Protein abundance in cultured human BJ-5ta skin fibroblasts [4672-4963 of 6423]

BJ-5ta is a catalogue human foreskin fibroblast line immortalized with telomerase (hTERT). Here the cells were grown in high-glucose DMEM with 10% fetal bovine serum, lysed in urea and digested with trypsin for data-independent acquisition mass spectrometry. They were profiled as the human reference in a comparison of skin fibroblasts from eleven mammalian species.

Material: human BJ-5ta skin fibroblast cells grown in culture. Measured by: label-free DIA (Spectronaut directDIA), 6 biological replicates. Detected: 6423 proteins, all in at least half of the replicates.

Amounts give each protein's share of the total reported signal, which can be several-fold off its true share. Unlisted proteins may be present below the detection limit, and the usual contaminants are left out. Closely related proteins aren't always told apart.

Gene name	Protein	Abundance (ppm)
OSBPL5	Oxysterol-binding protein-related protein 5	5.8
SMG8	Nonsense-mediated mRNA decay factor SMG8	5.8
THSD4	Thrombospondin type-1 domain-containing protein 4	5.8
PIP5K1C	Phosphatidylinositol 4-phosphate 5-kinase type-1 gamma	5.8
STK38L	Serine/threonine-protein kinase 38-like	5.8
URB2	Unhealthy ribosome biogenesis protein 2 homolog	5.8
CENPH	Centromere protein H	5.8
ANKRD44	Serine/threonine-protein phosphatase 6 regulatory ankyrin repeat subunit B	5.8
ERCC6	DNA excision repair protein ERCC-6	5.8
MPC2	Mitochondrial pyruvate carrier 2	5.8
ZNHIT2	Zinc finger HIT domain-containing protein 2	5.7
LYPLAL1	Lysophospholipase-like protein 1	5.7
MAPK9	Mitogen-activated protein kinase 9	5.7
RPP40	Ribonuclease P protein subunit p40	5.7
RIOK3	Serine/threonine-protein kinase RIO3	5.7
ALG9	Alpha-1,2-mannosyltransferase ALG9	5.7
GPD1L	Glycerol-3-phosphate dehydrogenase 1-like protein	5.7
MOCS3	Adenylyltransferase and sulfurtransferase MOCS3	5.7
ACD	Adrenocortical dysplasia protein homolog	5.7
MED22	Mediator of RNA polymerase II transcription subunit 22	5.7
CDCA3	Cell division cycle-associated protein 3	5.7
E2F4	Transcription factor E2F4	5.7
MAGEC2	Melanoma-associated antigen C2	5.7
C2orf49	Ashwin	5.7
AGO1	Protein argonaute-1	5.7
OARD1	ADP-ribose glycohydrolase OARD1	5.7
ARMH3	Armadillo-like helical domain-containing protein 3	5.7
MRPL30	Large ribosomal subunit protein uL30m	5.7
GSTM3	Glutathione S-transferase Mu 3	5.7
WRNIP1	ATPase WRNIP1	5.7
PRORP	Mitochondrial ribonuclease P catalytic subunit	5.7
ARHGAP12	Rho GTPase-activating protein 12	5.6
SLC25A20	Mitochondrial carnitine/acylcarnitine carrier protein	5.6
MLKL	Mixed lineage kinase domain-like protein	5.6
PCCB	Propionyl-CoA carboxylase beta chain, mitochondrial	5.6
DDX49	Probable ATP-dependent RNA helicase DDX49	5.6
LPGAT1	Acyl-CoA:lysophosphatidylglycerol acyltransferase 1	5.6
TECPR2	Tectonin beta-propeller repeat-containing protein 2	5.6
RCOR1	REST corepressor 1	5.6
EHMT2	Histone-lysine N-methyltransferase EHMT2	5.6
PARG	Poly(ADP-ribose) glycohydrolase	5.6
RABIF	Guanine nucleotide exchange factor MSS4	5.6
EYA3	Protein phosphatase EYA3	5.6
NFYA	Nuclear transcription factor Y subunit alpha	5.6
MRPL10	Large ribosomal subunit protein uL10m	5.6
NEDD4L	E3 ubiquitin-protein ligase NEDD4-like	5.6
UBAC1	Ubiquitin-associated domain-containing protein 1	5.6
SCAF11	Protein SCAF11	5.6
C4B/C4A	Complement C4-B	5.6
MRGBP	MRG/MORF4L-binding protein	5.5
RBM15B	Putative RNA-binding protein 15B	5.5
GGA1	ADP-ribosylation factor-binding protein GGA1	5.5
CHPF2	Chondroitin sulfate glucuronyltransferase	5.5
INTS7	Integrator complex subunit 7	5.5
CDKN2AIPNL	CDKN2AIP N-terminal-like protein	5.5
ALDH3A2	Aldehyde dehydrogenase family 3 member A2	5.5
CNOT11	CCR4-NOT transcription complex subunit 11	5.5
INTS9	Integrator complex subunit 9	5.5
NSMAF	Protein FAN	5.5
TSC22D1	TSC22 domain family protein 1	5.5
SYNRG	Synergin gamma	5.5
ALG11	GDP-Man:Man(3)GlcNAc(2)-PP-Dol alpha-1,2-mannosyltransferase	5.5
NCOA7	Nuclear receptor coactivator 7	5.5
FAM168A	Protein FAM168A	5.5
CISD2	CDGSH iron-sulfur domain-containing protein 2	5.5
PPHLN1	Periphilin-1	5.5
B3GAT3	Galactosylgalactosylxylosylprotein 3-beta-glucuronosyltransferase 3	5.5
ELOVL1	Very long chain fatty acid elongase 1	5.5
POLR2J	DNA-directed RNA polymerase II subunit RPB11-a	5.5
APOO	MICOS complex subunit MIC26	5.5
STARD7	StAR-related lipid transfer protein 7, mitochondrial	5.5
ENSP00000401152.1		5.4
ENDOD1	Endonuclease domain-containing 1 protein	5.4
CDH13	Cadherin-13	5.4
MTRR	Methionine synthase reductase	5.4
DNLZ	DNL-type zinc finger protein	5.4
KCNMA1	Calcium-activated potassium channel subunit alpha-1	5.4
FZD7	Frizzled-7	5.4
DDHD2	Triacylglycerol hydrolase DDHD2	5.4
HAUS1	HAUS augmin-like complex subunit 1	5.4
SIRT1	NAD-dependent protein deacetylase sirtuin-1	5.4
SMARCAL1	SWI/SNF-related matrix-associated actin-dependent regulator of chromatin subfamily A-like protein 1	5.4
DMAP1	DNA methyltransferase 1-associated protein 1	5.4
CHM	Rab proteins geranylgeranyltransferase component A 1	5.4
AKT3	RAC-gamma serine/threonine-protein kinase	5.4
SYNGR1	Synaptogyrin-1	5.4
MED12	Mediator of RNA polymerase II transcription subunit 12	5.4
SLC27A4	Long-chain fatty acid transport protein 4	5.4
INO80E	INO80 complex subunit E	5.4
PHF23	PHD finger protein 23	5.4
PI4KB	Phosphatidylinositol 4-kinase beta	5.4
BORCS5	BLOC-1-related complex subunit 5	5.4
C8orf82	UPF0598 protein C8orf82	5.4
RWDD1	RWD domain-containing protein 1	5.4
SLC1A4	Neutral amino acid transporter A	5.4
CYLD	Ubiquitin carboxyl-terminal hydrolase CYLD	5.3
CFAP36	Cilia- and flagella-associated protein 36	5.3
INCENP	Inner centromere protein	5.3
MRPL27	Large ribosomal subunit protein bL27m	5.3
TTI1	TELO2-interacting protein 1 homolog	5.3
ACOT8	Acyl-coenzyme A thioesterase 8	5.3
ZMIZ1	Zinc finger MIZ domain-containing protein 1	5.3
GALNT1	Polypeptide N-acetylgalactosaminyltransferase 1	5.3
SUPV3L1	ATP-dependent RNA helicase SUPV3L1, mitochondrial	5.3
NSRP1	Nuclear speckle splicing regulatory protein 1	5.3
LENG1	Leukocyte receptor cluster member 1	5.3
CAMK4	Calcium/calmodulin-dependent protein kinase type IV	5.3
PPP2R2D	Serine/threonine-protein phosphatase 2A 55 kDa regulatory subunit B delta isoform	5.3
KDM5C	Lysine-specific demethylase 5C	5.3
ZNF281	Zinc finger protein 281	5.3
CDC26	Anaphase-promoting complex subunit CDC26	5.3
GCA	Grancalcin	5.3
CHML	Rab proteins geranylgeranyltransferase component A 2	5.3
HPS5	BLOC-2 complex member HPS5	5.3
IQSEC1	IQ motif and SEC7 domain-containing protein 1	5.2
TERF2	Telomeric repeat-binding factor 2	5.2
SLC39A10	Zinc transporter ZIP10	5.2
TRAF6	TNF receptor-associated factor 6	5.2
STX10	Syntaxin-10	5.2
GTPBP10	GTP-binding protein 10	5.2
CEP192	Centrosomal protein of 192 kDa	5.2
ZMYM3	Zinc finger MYM-type protein 3	5.2
EDEM3	ER degradation-enhancing alpha-mannosidase-like protein 3	5.2
STX6	Syntaxin-6	5.2
IDUA	Alpha-L-iduronidase	5.2
PTPRM	Receptor-type tyrosine-protein phosphatase mu	5.2
NSMCE3	Non-structural maintenance of chromosomes element 3 homolog	5.2
FUCA1	Tissue alpha-L-fucosidase	5.2
SH3D19	SH3 domain-containing protein 19	5.2
CUTC	Copper homeostasis protein cutC homolog	5.1
MRTFB	Myocardin-related transcription factor B	5.1
STXBP4	Syntaxin-binding protein 4	5.1
AGRN	Agrin	5.1
MTRES1	Mitochondrial transcription rescue factor 1	5.1
KLHL42	Kelch-like protein 42	5.1
TLE5	TLE family member 5	5.1
C1orf52	UPF0690 protein C1orf52	5.1
ANAPC4	Anaphase-promoting complex subunit 4	5.1
YJU2	Splicing factor YJU2	5.1
SLC30A1	Proton-coupled zinc antiporter SLC30A1	5.1
POGLUT2	Protein O-glucosyltransferase 2	5.1
SLC16A2	Monocarboxylate transporter 8	5.1
NXT2	NTF2-related export protein 2	5.1
RBM45	RNA-binding protein 45	5.1
MIER1	Mesoderm induction early response protein 1	5.1
VMA22	Vacuolar ATPase assembly protein VMA22	5.1
CDK13	Cyclin-dependent kinase 13	5.1
CENPF	Centromere protein F	5.1
BNIP2	BCL2/adenovirus E1B 19 kDa protein-interacting protein 2	5.1
AGFG2	Arf-GAP domain and FG repeat-containing protein 2	5.1
RAP2C	Ras-related protein Rap-2c	5.1
MACROD1	ADP-ribose glycohydrolase MACROD1	5.1
LGALS8	Galectin-8	5.1
BCAP29	B-cell receptor-associated protein 29	5.1
SNX30	Sorting nexin-30	5.1
MBNL2	Muscleblind-like protein 2	5.1
SLC43A3	Equilibrative nucleobase transporter 1	5.1
RBMXL1	RNA binding motif protein, X-linked-like-1	5
TCEAL1	Transcription elongation factor A protein-like 1	5
MED10	Mediator of RNA polymerase II transcription subunit 10	5
RAB27A	Ras-related protein Rab-27A	5
SUMO3	Small ubiquitin-related modifier 3	5
SMARCA2	SWI/SNF-related matrix-associated actin-dependent regulator of chromatin subfamily A member 2	5
TTYH3	Protein tweety homolog 3	5
MASTL	Serine/threonine-protein kinase greatwall	5
TANGO6	Transport and Golgi organization protein 6 homolog	5
NCAPH2	Condensin-2 complex subunit H2	5
NECTIN3	Nectin-3	5
MRPS21	Small ribosomal subunit protein bS21m	5
CDK7	Cyclin-dependent kinase 7	5
SMYD3	Histone-lysine N-methyltransferase SMYD3	5
PCDHGB4	Protocadherin gamma-B4	5
UQCR10	Cytochrome b-c1 complex subunit 9	5
BLTP3B	Bridge-like lipid transfer protein family member 3B	5
FCRLA	Fc receptor-like A	5
ENSP00000322229.9		5
FAM83D	Protein FAM83D	5
VANGL1	Vang-like protein 1	5
RNF138	E3 ubiquitin-protein ligase RNF138	5
FIBP	Acidic fibroblast growth factor intracellular-binding protein	5
TRIM11	E3 ubiquitin-protein ligase TRIM11	5
TAOK2	Serine/threonine-protein kinase TAO2	5
TRAPPC9	Trafficking protein particle complex subunit 9	5
CXXC1	CXXC-type zinc finger protein 1	4.9
LIPA	Lysosomal acid lipase/cholesteryl ester hydrolase	4.9
ALKBH6	Probable RNA/DNA demethylase ALKBH6	4.9
SAP130	Histone deacetylase complex subunit SAP130	4.9
TDP2	Tyrosyl-DNA phosphodiesterase 2	4.9
TANC2	Protein TANC2	4.9
THBS2	Thrombospondin-2	4.9
POLR3F	DNA-directed RNA polymerase III subunit RPC6	4.9
PDCL	Phosducin-like protein	4.9
C14orf119	Uncharacterized protein C14orf119	4.9
COX7A2L	Cytochrome c oxidase subunit 7A2-like, mitochondrial	4.9
SBNO1	Protein strawberry notch homolog 1	4.9
KIN	DNA/RNA-binding protein KIN17	4.9
NUDT15	Nucleotide triphosphate diphosphatase NUDT15	4.9
GOLGA7	Golgin subfamily A member 7	4.9
TIMM23	Mitochondrial import inner membrane translocase subunit Tim23	4.9
STEEP1	STING ER exit protein	4.8
SPG21	Maspardin	4.8
KCTD9	BTB/POZ domain-containing protein KCTD9	4.8
IFITM1	Interferon-induced transmembrane protein 1	4.8
ZMYM4	Zinc finger MYM-type protein 4	4.8
MLLT1	Protein ENL	4.8
ATP6V0A2	V-type proton ATPase 116 kDa subunit a 2	4.8
POLR3D	DNA-directed RNA polymerase III subunit RPC4	4.8
SIAE	Sialate O-acetylesterase	4.8
ZNF787	Zinc finger protein 787	4.8
TXNDC15	Thioredoxin domain-containing protein 15	4.8
GOLM2	Protein GOLM2	4.8
ABCC3	ATP-binding cassette sub-family C member 3	4.8
SPAST	Spastin	4.8
CASP2	Caspase-2	4.8
RFX1	MHC class II regulatory factor RFX1	4.8
NAF1	H/ACA ribonucleoprotein complex non-core subunit NAF1	4.8
ENSP00000431179.3		4.8
CRTC1	CREB-regulated transcription coactivator 1	4.8
PHLDA1	Pleckstrin homology-like domain family A member 1	4.8
MICU2	Calcium uptake protein 2, mitochondrial	4.8
FAM111B	Serine protease FAM111B	4.8
ACYP2	Acylphosphatase-2	4.8
REEP4	Receptor expression-enhancing protein 4	4.8
MBLAC2	Acyl-coenzyme A thioesterase MBLAC2	4.8
TOR3A	Torsin-3A	4.8
ACVR1	Activin receptor type-1	4.8
ABCB6	ATP-binding cassette sub-family B member 6	4.8
HS2ST1	Heparan sulfate 2-O-sulfotransferase 1	4.8
ENSP00000433006.1		4.8
ZBTB8OS	Protein archease	4.8
STK25	Serine/threonine-protein kinase 25	4.8
ABCB7	Iron-sulfur clusters transporter ABCB7, mitochondrial	4.7
CHD1	Chromodomain-helicase-DNA-binding protein 1	4.7
RNF34	E3 ubiquitin-protein ligase RNF34	4.7
JAGN1	Protein jagunal homolog 1	4.7
RABAC1	Prenylated Rab acceptor protein 1	4.7
PLCB1	1-phosphatidylinositol 4,5-bisphosphate phosphodiesterase beta-1	4.7
SORT1	Sortilin	4.7
PIP4P1	Type 1 phosphatidylinositol 4,5-bisphosphate 4-phosphatase	4.7
TBCK	TBC domain-containing protein kinase-like protein	4.7
MAPKAP1	Target of rapamycin complex 2 subunit MAPKAP1	4.7
RBMS3	RNA-binding motif, single-stranded-interacting protein 3	4.7
RFT1	Man(5)GlcNAc(2)-PP-dolichol translocation protein RFT1	4.7
EIF4ENIF1	Eukaryotic translation initiation factor 4E transporter	4.7
PIK3CA	Phosphatidylinositol 4,5-bisphosphate 3-kinase catalytic subunit alpha isoform	4.7
C18orf21	UPF0711 protein C18orf21	4.7
SNX7	Sorting nexin-7	4.7
ARAP3	Arf-GAP with Rho-GAP domain, ANK repeat and PH domain-containing protein 3	4.7
VPS37B	Vacuolar protein sorting-associated protein 37B	4.7
AP4S1	AP-4 complex subunit sigma-1	4.7
ZSWIM8	Zinc finger SWIM domain-containing protein 8	4.7
ARID2	AT-rich interactive domain-containing protein 2	4.7
MMP24OS	Protein MMP24OS	4.7
MCEE	Methylmalonyl-CoA epimerase, mitochondrial	4.7
IER3IP1	Immediate early response 3-interacting protein 1	4.7
PMF1	Polyamine-modulated factor 1	4.6
SDC1	Syndecan-1	4.6
HECW2	E3 ubiquitin-protein ligase HECW2	4.6
MED8	Mediator of RNA polymerase II transcription subunit 8	4.6
LIG4	DNA ligase 4	4.6
FAM20B	Glycosaminoglycan xylosylkinase	4.6
GFER	FAD-linked sulfhydryl oxidase ALR	4.6
ROMO1	Reactive oxygen species modulator 1	4.6
WAC	WW domain-containing adapter protein with coiled-coil	4.6
TGFBRAP1	Transforming growth factor-beta receptor-associated protein 1	4.6
ZNG1B/ZNG1A/ZNG1C/…	Zinc-regulated GTPase metalloprotein activator 1B	4.6
CDCA7L	Cell division cycle-associated 7-like protein	4.6
KIF7	Kinesin-like protein KIF7	4.6
ETNK1	Ethanolamine kinase 1	4.6
CDIPT	CDP-diacylglycerol--inositol 3-phosphatidyltransferase	4.6
NFYB	Nuclear transcription factor Y subunit beta	4.6
TLK2	Serine/threonine-protein kinase tousled-like 2	4.6
NFXL1	NF-X1-type zinc finger protein NFXL1	4.6
YIPF6	Protein YIPF6	4.6
AGPAT1	1-acyl-sn-glycerol-3-phosphate acyltransferase alpha	4.6
CCNH	Cyclin-H	4.6
AKR1C2	Aldo-keto reductase family 1 member C2	4.6
LRRC41	Leucine-rich repeat-containing protein 41	4.6
RAB8B	Ras-related protein Rab-8B	4.5
TOMM20	Mitochondrial import receptor subunit TOM20 homolog	4.5
IFT74	Intraflagellar transport protein 74 homolog	4.5
ENSP00000372515.3		4.5
PJA2	E3 ubiquitin-protein ligase Praja-2	4.5
MRPL35	Large ribosomal subunit protein bL35m	4.5
CDKN1A	Cyclin-dependent kinase inhibitor 1	4.5
DCBLD1	Discoidin, CUB and LCCL domain-containing protein 1	4.5
MED24	Mediator of RNA polymerase II transcription subunit 24	4.5
SIGMAR1	Sigma non-opioid intracellular receptor 1	4.5
RNF14	E3 ubiquitin-protein ligase RNF14	4.5
SLC35F6	Solute carrier family 35 member F6	4.5
PANK2	Pantothenate kinase 2, mitochondrial	4.5
SUDS3	Sin3 histone deacetylase corepressor complex component SDS3	4.5